# FKBP15 (Peptidylprolyl isomerase) in Gallus gallus

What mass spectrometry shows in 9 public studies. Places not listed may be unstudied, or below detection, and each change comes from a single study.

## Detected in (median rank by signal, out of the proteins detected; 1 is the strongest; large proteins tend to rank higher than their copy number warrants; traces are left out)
bursa of Fabricius (Gallus gallus with Reticuloendotheliosis virus) — no. 500 of 5600 (1 study)
brain — no. 820 of 6300 (1 study)
DT40 cells — no. 1700 of 5100 (2 studies, 1500 to 2000)
liver — no. 2700 of 5300 (1 study)
midbrain — no. 3100 of 5800 (1 study)
chondrogenic micromass culture — no. 3400 of 5900 (1 study)

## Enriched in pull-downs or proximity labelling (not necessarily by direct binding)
pull-downs of centriolar satellites from sucrose gradient fractions of chicken STIL knockout DT40 cells expressing PCM1-GFP | anti-GFP pull-down of PCM1-GFP vs IgG control pull-down, in STIL knockout cells | quantified only in anti-GFP PCM1 (n=4)
pull-downs of centriolar satellites from sucrose gradient fractions of chicken CEP152 knockout DT40 cells expressing PCM1-GFP | anti-GFP pull-down of PCM1-GFP vs IgG control pull-down, in CEP152 knockout cells | quantified only in anti-GFP PCM1 (n=3)

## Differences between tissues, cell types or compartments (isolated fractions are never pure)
Gallus gallus embryo cells | migrasomes (trypsin) vs cell body | 1.4-fold lower (n=2)

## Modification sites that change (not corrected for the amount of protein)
S1218 phosphorylation (F1NNV4): chicken embryos (blastoderm) | cold storage at 16 °C for 1 day vs fresh | 1.4-fold higher (n=3)
S1218 phosphorylation (F1NNV4): chicken embryos (blastoderm) | diapause (cold storage at 16 °C for about a week) vs fresh | 2.1-fold higher (n=3)
S1218 phosphorylation (F1NNV4): chicken embryos (blastoderm) | 4 h incubation at 37.8 °C vs diapause | 1.9-fold lower (n=3)